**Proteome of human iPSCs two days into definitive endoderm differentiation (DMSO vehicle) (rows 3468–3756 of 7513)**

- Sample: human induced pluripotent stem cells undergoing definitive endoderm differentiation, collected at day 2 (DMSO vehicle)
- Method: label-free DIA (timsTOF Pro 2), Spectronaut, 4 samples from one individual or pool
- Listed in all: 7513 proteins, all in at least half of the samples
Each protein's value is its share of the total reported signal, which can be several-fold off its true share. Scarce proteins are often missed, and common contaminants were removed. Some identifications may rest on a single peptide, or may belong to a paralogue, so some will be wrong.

PPP1R21 (Protein phosphatase 1 regulatory subunit 21): 38 ppm; TOE1 (Target of EGR1 protein 1): 38 ppm; CREBBP (CREB-binding protein): 38 ppm; PPP1R12A (Protein phosphatase 1 regulatory subunit 12A): 38 ppm; NDUFS8 (NADH dehydrogenase [ubiquinone] iron-sulfur protein 8, mitochondrial): 38 ppm; RABEPK (Rab9 effector protein with kelch motifs): 38 ppm; HSPA13 (Heat shock 70 kDa protein 13): 38 ppm; NDUFB7 (NADH dehydrogenase [ubiquinone] 1 beta subcomplex subunit 7): 38 ppm; CISD1 (CDGSH iron-sulfur domain-containing protein 1): 38 ppm.
PDIA5 (Protein disulfide-isomerase A5): 38 ppm; NEPRO (Nucleolus and neural progenitor protein): 38 ppm; IKBKG (NF-kappa-B essential modulator): 38 ppm; C1orf122 (Uncharacterized protein C1orf122): 38 ppm; IFT27 (Intraflagellar transport protein 27 homolog): 38 ppm; PSMD10 (26S proteasome non-ATPase regulatory subunit 10): 38 ppm; GLI2 (Zinc finger protein GLI2): 38 ppm; DHTKD1 (2-oxoadipate dehydrogenase complex component E1): 38 ppm; PRMT9 (Protein arginine N-methyltransferase 9): 38 ppm.
CCDC51 (Mitochondrial potassium channel): 38 ppm; PTOV1 (Prostate tumor-overexpressed gene 1 protein): 38 ppm; E2F4 (Transcription factor E2F4): 38 ppm; PPP4R3B (Serine/threonine-protein phosphatase 4 regulatory subunit 3B): 38 ppm; ZNF622 (Cytoplasmic 60S subunit biogenesis factor ZNF622): 38 ppm; ALDH1A2 (Retinal dehydrogenase 2): 38 ppm; ZDHHC20 (Palmitoyltransferase ZDHHC20): 38 ppm; ALG11 (GDP-Man:Man(3)GlcNAc(2)-PP-Dol alpha-1,2-mannosyltransferase): 38 ppm; CGN (Cingulin): 38 ppm.
TPRKB (EKC/KEOPS complex subunit TPRKB): 38 ppm; PLEKHA5 (Pleckstrin homology domain-containing family A member 5): 38 ppm; MPP1 (55 kDa erythrocyte membrane protein): 38 ppm; TCAF1 (TRPM8 channel-associated factor 1): 38 ppm; ARMC8 (Armadillo repeat-containing protein 8): 38 ppm; PPIL2 (RING-type E3 ubiquitin-protein ligase PPIL2): 37 ppm; NAA20 (N-alpha-acetyltransferase 20): 37 ppm; GPC1 (Glypican-1): 37 ppm; EIF1AX (Eukaryotic translation initiation factor 1A, X-chromosomal): 37 ppm.
CENATAC (Centrosomal AT-AC splicing factor): 37 ppm; WNT5B (Protein Wnt-5b): 37 ppm; TRIP4 (Activating signal cointegrator 1): 37 ppm; WASHC4 (WASH complex subunit 4): 37 ppm; CA14 (Carbonic anhydrase 14): 37 ppm; PACSIN3 (Protein kinase C and casein kinase substrate in neurons protein 3): 37 ppm; EDRF1 (Erythroid differentiation-related factor 1): 37 ppm; RPF1 (Ribosome production factor 1): 37 ppm; CDC42EP4 (Cdc42 effector protein 4): 37 ppm.
CDCA5 (Sororin): 37 ppm; LAD1 (Ladinin-1): 37 ppm; KPNA1 (Importin subunit alpha-5): 37 ppm; CAMKK2 (Calcium/calmodulin-dependent protein kinase kinase 2): 37 ppm; ZC3HC1 (Zinc finger C3HC-type protein 1): 37 ppm; AURKA (Aurora kinase A): 37 ppm; PAXIP1 (PAX-interacting protein 1): 37 ppm; TTC17 (Tetratricopeptide repeat protein 17): 37 ppm; RNF7 (RING-box protein 2): 37 ppm.
VPS11 (Vacuolar protein sorting-associated protein 11 homolog): 37 ppm; ALG1 (Chitobiosyldiphosphodolichol beta-mannosyltransferase): 37 ppm; PPP2R1B (Serine/threonine-protein phosphatase 2A 65 kDa regulatory subunit A beta isoform): 37 ppm; ADK (Adenosine kinase): 37 ppm; HSDL2 (Hydroxysteroid dehydrogenase-like protein 2): 37 ppm; DIDO1 (Death-inducer obliterator 1): 37 ppm; NODAL (Nodal homolog): 37 ppm; CHKA (Choline kinase alpha): 37 ppm; UBN2 (Ubinuclein-2): 37 ppm.
NDUFA8 (NADH dehydrogenase [ubiquinone] 1 alpha subcomplex subunit 8): 37 ppm; GINS3 (DNA replication complex GINS protein PSF3): 37 ppm; COX20 (Cytochrome c oxidase assembly protein COX20, mitochondrial): 37 ppm; PHF10 (PHD finger protein 10): 37 ppm; SNTB2 (Beta-2-syntrophin): 37 ppm; BABAM1 (BRISC and BRCA1-A complex member 1): 37 ppm; SIGMAR1 (Sigma non-opioid intracellular receptor 1): 37 ppm; ABT1 (Activator of basal transcription 1): 37 ppm; PPP2R5A (Serine/threonine-protein phosphatase 2A 56 kDa regulatory subunit alpha isoform): 37 ppm.
RNPC3 (RNA-binding region-containing protein 3): 37 ppm; ARMCX3 (Armadillo repeat-containing X-linked protein 3): 37 ppm; RAD1 (Cell cycle checkpoint protein RAD1): 37 ppm; LCLAT1 (Lysocardiolipin acyltransferase 1): 37 ppm; ARR3 (Arrestin-C): 37 ppm; FBXL6 (F-box/LRR-repeat protein 6): 37 ppm; DIS3L2 (DIS3-like exonuclease 2): 37 ppm; MICALL2 (MICAL-like protein 2): 37 ppm; MID1 (E3 ubiquitin-protein ligase Midline-1): 37 ppm.
ASPH (Aspartyl/asparaginyl beta-hydroxylase): 37 ppm; OXR1 (Oxidation resistance protein 1): 37 ppm; SMDT1 (Essential MCU regulator, mitochondrial): 37 ppm; DBR1 (Lariat debranching enzyme): 37 ppm; PALD1 (Paladin): 37 ppm; XPNPEP3 (Xaa-Pro aminopeptidase 3): 37 ppm; OTUD6B (Deubiquitinase OTUD6B): 37 ppm; SLC31A1 (High affinity copper uptake protein 1): 37 ppm; PHAX (Phosphorylated adapter RNA export protein): 37 ppm.
CALM1/CALM2/CALM3 (Calmodulin-1): 37 ppm; FDXR (NADPH:adrenodoxin oxidoreductase, mitochondrial): 37 ppm; NEDD8 (Ubiquitin-like protein NEDD8): 37 ppm; DEGS1 (Sphingolipid delta(4)-desaturase DES1): 37 ppm; HDHD2 (Haloacid dehalogenase-like hydrolase domain-containing protein 2): 37 ppm; EOGT (EGF domain-specific O-linked N-acetylglucosamine transferase): 37 ppm; MTERF4 (Transcription termination factor 4, mitochondrial): 37 ppm; ADI1 (Acireductone dioxygenase): 37 ppm; VPS45 (Vacuolar protein sorting-associated protein 45): 37 ppm.
NXF1 (Nuclear RNA export factor 1): 37 ppm; RNF41 (E3 ubiquitin-protein ligase NRDP1): 37 ppm; ARMC1 (Armadillo repeat-containing protein 1): 37 ppm; ATXN3 (Ataxin-3): 37 ppm; NEDD4L (E3 ubiquitin-protein ligase NEDD4-like): 37 ppm; ORC4 (Origin recognition complex subunit 4): 37 ppm; CACHD1 (VWFA and cache domain-containing protein 1): 37 ppm; MALSU1 (Mitochondrial assembly of ribosomal large subunit protein 1): 37 ppm; PAXX (Protein PAXX): 37 ppm.
SMAP (Small acidic protein): 37 ppm; MAGOH (Protein mago nashi homolog): 37 ppm; GTF2E2 (Transcription initiation factor IIE subunit beta): 36 ppm; SLC25A17 (Peroxisomal membrane protein PMP34): 36 ppm; USP28 (Ubiquitin carboxyl-terminal hydrolase 28): 36 ppm; ZNF428 (Zinc finger protein 428): 36 ppm; WRAP53 (Telomerase Cajal body protein 1): 36 ppm; TRIM65 (E3 ubiquitin-protein ligase TRIM65): 36 ppm; EIF2AK3 (Eukaryotic translation initiation factor 2-alpha kinase 3): 36 ppm.
PIAS3 (E3 SUMO-protein ligase PIAS3): 36 ppm; KBTBD7 (Kelch repeat and BTB domain-containing protein 7): 36 ppm; LLGL2 (LLGL scribble cell polarity complex component 2): 36 ppm; WIZ (Protein Wiz): 36 ppm; STAMBP (STAM-binding protein): 36 ppm; MID1IP1 (Mid1-interacting protein 1): 36 ppm; AAGAB (Alpha- and gamma-adaptin-binding protein p34): 36 ppm; MFN1 (Mitofusin-1): 36 ppm; SELENON (Selenoprotein N): 36 ppm.
CHMP1B (Charged multivesicular body protein 1b): 36 ppm; SPNS1 (Protein spinster homolog 1): 36 ppm; MAVS (Mitochondrial antiviral-signaling protein): 36 ppm; PIGU (GPI-anchor transamidase component PIGU): 36 ppm; COL4A1 (Collagen alpha-1(IV) chain): 36 ppm; HEATR3 (HEAT repeat-containing protein 3): 36 ppm; NDUFB9 (NADH dehydrogenase [ubiquinone] 1 beta subcomplex subunit 9): 36 ppm; RBM33 (RNA-binding protein 33): 36 ppm; ANKS1A (Ankyrin repeat and SAM domain-containing protein 1A): 36 ppm.
OSBPL11 (Oxysterol-binding protein-related protein 11): 36 ppm; RAD23A (UV excision repair protein RAD23 homolog A): 36 ppm; MICU1 (Calcium uptake protein 1, mitochondrial): 36 ppm; CRB2 (Protein crumbs homolog 2): 36 ppm; KDSR (3-ketodihydrosphingosine reductase): 36 ppm; KIF20A (Kinesin-like protein KIF20A): 36 ppm; LAMTOR2 (Ragulator complex protein LAMTOR2): 36 ppm; BUB1B (Mitotic checkpoint serine/threonine-protein kinase BUB1 beta): 36 ppm; CETN2 (Centrin-2): 36 ppm.
NIPBL (Nipped-B-like protein): 36 ppm; FN1 (Fibronectin): 36 ppm; C2orf69 (Mitochondrial protein C2orf69): 36 ppm; BAZ1A (Bromodomain adjacent to zinc finger domain protein 1A): 36 ppm; EDEM3 (ER degradation-enhancing alpha-mannosidase-like protein 3): 36 ppm; DPY19L1 (Protein C-mannosyl-transferase DPY19L1): 36 ppm; FKBP1B (Peptidyl-prolyl cis-trans isomerase FKBP1B): 36 ppm; GPKOW (G-patch domain and KOW motifs-containing protein): 36 ppm; NIT1 (Deaminated glutathione amidase): 36 ppm.
MT1F (Metallothionein-1F): 36 ppm; MRPL51 (Large ribosomal subunit protein mL51): 36 ppm; SHC1 (SHC-transforming protein 1): 36 ppm; POGLUT1 (Protein O-glucosyltransferase 1): 36 ppm; OXA1L (Mitochondrial inner membrane protein OXA1L): 36 ppm; PON2 (Serum paraoxonase/arylesterase 2): 36 ppm; CHAF1A (Chromatin assembly factor 1 subunit A): 36 ppm; GIPC1 (PDZ domain-containing protein GIPC1): 36 ppm; NACC1 (Nucleus accumbens-associated protein 1): 36 ppm.
COL4A2 (Collagen alpha-2(IV) chain): 36 ppm; DNAAF2 (Protein kintoun): 36 ppm; ELMOD2 (ELMO domain-containing protein 2): 36 ppm; INO80C (INO80 complex subunit C): 36 ppm; SH3BP1 (SH3 domain-binding protein 1): 35 ppm; CDK4 (Cyclin-dependent kinase 4): 35 ppm; NGRN (Neugrin): 35 ppm; METTL8 (tRNA N(3)-cytidine methyltransferase METTL8, mitochondrial): 35 ppm; YBX2 (Y-box-binding protein 2): 35 ppm.
MICALL1 (MICAL-like protein 1): 35 ppm; CHMP2B (Charged multivesicular body protein 2b): 35 ppm; RABAC1 (Prenylated Rab acceptor protein 1): 35 ppm; ZWINT (Outer kinetochore KNL1 complex subunit ZWINT): 35 ppm; AP3S2 (AP-3 complex subunit sigma-2): 35 ppm; GMPR2 (GMP reductase 2): 35 ppm; MRI1 (Methylthioribose-1-phosphate isomerase): 35 ppm; SEMA4C (Semaphorin-4C): 35 ppm; CHTF18 (Chromosome transmission fidelity protein 18 homolog): 35 ppm.
SWAP70 (Switch-associated protein 70): 35 ppm; SCAF11 (Protein SCAF11): 35 ppm; HDAC1 (Histone deacetylase 1): 35 ppm; B4GAT1 (Beta-1,4-glucuronyltransferase 1): 35 ppm; EXOC8 (Exocyst complex component 8): 35 ppm; ELOVL5 (Very long chain fatty acid elongase 5): 35 ppm; NDUFA5 (NADH dehydrogenase [ubiquinone] 1 alpha subcomplex subunit 5): 35 ppm; MAP2K7 (Dual specificity mitogen-activated protein kinase kinase 7): 35 ppm; SREK1 (Splicing regulatory glutamine/lysine-rich protein 1): 35 ppm.
MRPL18 (Large ribosomal subunit protein uL18m): 35 ppm; PNKP (Bifunctional polynucleotide phosphatase/kinase): 35 ppm; ZDHHC17 (Palmitoyltransferase ZDHHC17): 35 ppm; RNGTT (mRNA-capping enzyme): 35 ppm; CDC16 (Cell division cycle protein 16 homolog): 35 ppm; ZC3H7B (Zinc finger CCCH domain-containing protein 7B): 35 ppm; GORASP1 (Golgi reassembly-stacking protein 1): 35 ppm; CWF19L1 (CWF19-like protein 1): 35 ppm; PLXNB3 (Plexin-B3): 35 ppm.
PHF8 (Histone lysine demethylase PHF8): 35 ppm; AATF (Protein AATF): 35 ppm; TRAPPC8 (Trafficking protein particle complex subunit 8): 35 ppm; TTI2 (TELO2-interacting protein 2): 35 ppm; NF2 (Merlin): 35 ppm; GRK3 (G protein-coupled receptor kinase 3): 35 ppm; PQBP1 (Polyglutamine-binding protein 1): 35 ppm; UQCC2 (Ubiquinol-cytochrome c reductase complex assembly factor 2): 35 ppm; CTTNBP2NL (CTTNBP2 N-terminal-like protein): 35 ppm.
MARK3 (MAP/microtubule affinity-regulating kinase 3): 35 ppm; PMVK (Phosphomevalonate kinase): 35 ppm; GATD1 (Glutamine amidotransferase-like class 1 domain-containing protein 1): 35 ppm; KIF1B (Kinesin-like protein KIF1B): 35 ppm; MED24 (Mediator of RNA polymerase II transcription subunit 24): 35 ppm; ECI2 (Enoyl-CoA delta isomerase 2): 35 ppm; HTT (Huntingtin): 35 ppm; RAB33B (Ras-related protein Rab-33B): 35 ppm; GSK3A (Glycogen synthase kinase-3 alpha): 35 ppm.
FBN3 (Fibrillin-3): 35 ppm; ERC1 (ELKS/Rab6-interacting/CAST family member 1): 35 ppm; PROCR (Endothelial protein C receptor): 35 ppm; JMJD6 (Bifunctional arginine demethylase and lysyl-hydroxylase JMJD6): 35 ppm; FOXK1 (Forkhead box protein K1): 34 ppm; LRWD1 (Leucine-rich repeat and WD repeat-containing protein 1): 34 ppm; WDR4 (tRNA (guanine-N(7)-)-methyltransferase non-catalytic subunit WDR4): 34 ppm; WNT3 (Proto-oncogene Wnt-3): 34 ppm; EMC4 (ER membrane protein complex subunit 4): 34 ppm.
FABP3 (Fatty acid-binding protein, heart): 34 ppm; SLC25A22 (Mitochondrial glutamate carrier 1): 34 ppm; ZC3H18 (Zinc finger CCCH domain-containing protein 18): 34 ppm; VPS35L (VPS35 endosomal protein-sorting factor-like): 34 ppm; AP3S1 (AP-3 complex subunit sigma-1): 34 ppm; NAT14 (Probable N-acetyltransferase 14): 34 ppm; ARMC9 (LisH domain-containing protein ARMC9): 34 ppm; SESTD1 (SEC14 domain and spectrin repeat-containing protein 1): 34 ppm; ORC3 (Origin recognition complex subunit 3): 34 ppm.
NUDT2 (Bis(5'-nucleosyl)-tetraphosphatase [asymmetrical]): 34 ppm; UBXN1 (UBX domain-containing protein 1): 34 ppm; MAPKAPK2 (MAP kinase-activated protein kinase 2): 34 ppm; CENPF (Centromere protein F): 34 ppm; IL17A (Interleukin-17A): 34 ppm; IBA57 (Iron-sulfur cluster assembly factor IBA57, mitochondrial): 34 ppm; MCM3AP (Germinal-center associated nuclear protein): 34 ppm; MRM3 (rRNA methyltransferase 3, mitochondrial): 34 ppm; TRRAP (Transformation/transcription domain-associated protein): 34 ppm.
MCAT (Malonyl-CoA-acyl carrier protein transacylase, mitochondrial): 34 ppm; DCTN6 (Dynactin subunit 6): 34 ppm; CDK5RAP1 (Mitochondrial tRNA methylthiotransferase CDK5RAP1): 34 ppm; LEF1 (Lymphoid enhancer-binding factor 1): 34 ppm; NNT (NAD(P) transhydrogenase, mitochondrial): 34 ppm; HIGD2A (HIG1 domain family member 2A, mitochondrial): 34 ppm; INPP5F (Phosphatidylinositide phosphatase SAC2): 34 ppm; UBE2Q1 (Ubiquitin-conjugating enzyme E2 Q1): 34 ppm; DMAP1 (DNA methyltransferase 1-associated protein 1): 34 ppm.
CYP26A1 (Cytochrome P450 26A1): 34 ppm; HUS1 (Checkpoint protein HUS1): 34 ppm; PMS2 (Mismatch repair endonuclease PMS2): 34 ppm; CCS (Copper chaperone for superoxide dismutase): 34 ppm; UBA5 (Ubiquitin-like modifier-activating enzyme 5): 34 ppm; GEMIN8 (Gem-associated protein 8): 34 ppm; DDX31 (ATP-dependent DNA helicase DDX31): 34 ppm; ZC2HC1A (Zinc finger C2HC domain-containing protein 1A): 34 ppm; APOBEC3C (DNA dC->dU-editing enzyme APOBEC-3C): 34 ppm.
ZFAND6 (AN1-type zinc finger protein 6): 34 ppm; POP5 (Ribonuclease P/MRP protein subunit POP5): 34 ppm; NRBF2 (Nuclear receptor-binding factor 2): 34 ppm; STRN4 (Striatin-4): 34 ppm; TOP3A (DNA topoisomerase 3-alpha): 34 ppm; RAB23 (Ras-related protein Rab-23): 34 ppm; KDM6A (Lysine-specific demethylase 6A): 34 ppm; PTPRD (Receptor-type tyrosine-protein phosphatase delta): 34 ppm; KANSL3 (KAT8 regulatory NSL complex subunit 3): 34 ppm.
MAP3K4 (Mitogen-activated protein kinase kinase kinase 4): 34 ppm; ALCAM (CD166 antigen): 34 ppm; RAB22A (Ras-related protein Rab-22A): 34 ppm; MKLN1 (Muskelin): 34 ppm; EZH2 (Histone-lysine N-methyltransferase EZH2): 34 ppm; UBE2C (Ubiquitin-conjugating enzyme E2 C): 34 ppm; FHOD1 (FH1/FH2 domain-containing protein 1): 34 ppm; GCSH (Glycine cleavage system H protein, mitochondrial): 34 ppm; BCCIP (BRCA2 and CDKN1A-interacting protein): 34 ppm.
NANOG (Homeobox protein NANOG): 34 ppm; NDUFS7 (NADH dehydrogenase [ubiquinone] iron-sulfur protein 7, mitochondrial): 34 ppm; FAM222B (Protein FAM222B): 34 ppm; TAGLN3 (Transgelin-3): 34 ppm; FHL1 (Four and a half LIM domains protein 1): 34 ppm; TM9SF1 (Transmembrane 9 superfamily member 1): 34 ppm; DNA2 (DNA replication ATP-dependent helicase/nuclease DNA2): 34 ppm; GIGYF1 (GRB10-interacting GYF protein 1): 34 ppm; TAB2 (TGF-beta-activated kinase 1 and MAP3K7-binding protein 2): 34 ppm.
LIMS2 (LIM and senescent cell antigen-like-containing domain protein 2): 34 ppm.